RPN1 (Dolichyl-diphosphooligosaccharide--protein glycosyltransferase subunit 1) in Sus scrofa

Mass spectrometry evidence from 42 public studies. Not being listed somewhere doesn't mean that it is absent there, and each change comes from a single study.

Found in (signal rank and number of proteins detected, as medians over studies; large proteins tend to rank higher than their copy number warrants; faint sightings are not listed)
• anterior pituitary cells: rank 78 of 6400 (1 study)
• endometrium: rank 71 of 5100 (1 study)
• granulosa cells: rank 62 of 3700 (2 studies, 24 to 99)
• pancreas: rank 140 of 6500 (2 studies, 120 to 150)
• bladder urothelium: rank 50 of 490 (1 study)
• adenohypophysis: rank 120 of 2600 (1 study)
• proximal colon: rank 170 of 3500 (1 study)
• pancreatic ductal organoids: rank 280 of 8300 (1 study)
• mandibular alveolar bone: rank 67 of 400 (1 study)
• oocytes: rank 140 of 1700 (1 study)
• cecum: rank 200 of 3500 (1 study)
• artery: rank 160 of 2100 (1 study)
• distal colon: rank 210 of 3200 (1 study)
• jejunum: rank 220 of 3500 (1 study)
• jejunum (Sus scrofa domesticus with Porcine epidemic diarrhea virus): rank 140 of 1300 (1 study)
• duodenum: rank 240 of 3500 (1 study)
• maxillary alveolar bone: rank 91 of 430 (1 study)
• jejunum: rank 160 of 1300 (1 study)
• kidney: rank 280 of 3300 (1 study)
• airway leukocytes: rank 240 of 2400 (1 study)
• liver: rank 310 of 3700 (2 studies)
• vocal fold: rank 220 of 1600 (1 study)
• stomach pylorus: rank 310 of 3000 (1 study)
• left atrium: rank 410 of 5200 (1 study)
• lung upper lobe: rank 330 of 2900 (1 study)
• breast: rank 290 of 2200 (1 study)
• lung lower lobe: rank 360 of 3200 (1 study)
• right atrium: rank 480 of 5200 (1 study)
• ileum: rank 390 of 3300 (1 study)
• lung: rank 450 of 4200 (2 studies, 380 to 510)
• longissimus dorsi muscle: rank 500 of 5100 (1 study)
• liver: rank 280 of 1500 (1 study)
• peripheral blood mononuclear cells: rank 400 of 2800 (1 study)
• articular cartilage: rank 170 of 520 (1 study)
• right ventricle: rank 560 of 5000 (1 study)
• lung: rank 430 of 2800 (2 studies, 280 to 580)
• muscle satellite cells: rank 430 of 2700 (1 study)
• left ventricle: rank 690 of 5000 (1 study)
• small intestine submucosa: rank 370 of 1300 (1 study)
• glomerulus: rank 410 of 1400 (1 study)
• heart: rank 450 of 1400 (1 study)
• stomach fundus: rank 610 of 2400 (1 study)
• skeletal muscle (upper arm): rank 500 of 1600 (1 study)
• skeletal muscle (thigh): rank 530 of 1700 (1 study)
• heart: rank 580 of 2000 (2 studies, 500 to 660)
• caudate nucleus: rank 1000 of 5100 (1 study)
• fermented sausage (Sus scrofa with Lactococcus lactis): rank 650 of 1900 (1 study)
• cerebral cortex: rank 1000 of 4600 (1 study)
• skeletal muscle: rank 730 of 2100 (3 studies, 660 to 1300)
• biceps femoris muscle: rank 550 of 910 (1 study)
• heart left ventricle: rank 940 of 2400 (2 studies, 720 to 1200)
• triceps brachii muscle: rank 640 of 950 (1 study)

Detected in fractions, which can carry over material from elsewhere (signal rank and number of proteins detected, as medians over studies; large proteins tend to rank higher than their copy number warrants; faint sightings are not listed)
• gastric parietal cells, stimulation-associated vesicles: rank 98 of 2400 (1 study)
• artery, decellularized extracellular matrix: rank 98 of 2400 (1 study)
• gastric parietal cells, tubulovesicles: rank 210 of 2400 (1 study)
• liver, microsomes: rank 170 of 1000 (2 studies, 36 to 300)
• breast, decellularized extracellular matrix: rank 220 of 1300 (1 study)
• liver, microsomes: rank 440 of 1600 (1 study)